**LOC552459 – Glycine-rich cell wall structural protein 1 isoform X1 in Apis mellifera**

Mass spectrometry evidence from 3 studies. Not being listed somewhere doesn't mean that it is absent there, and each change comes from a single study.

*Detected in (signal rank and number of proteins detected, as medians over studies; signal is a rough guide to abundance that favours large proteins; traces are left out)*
- antenna  #170 of 380 (1 study)
- venom  #280 of 450 (1 study)
- whole body  #740 of 1700 (1 study)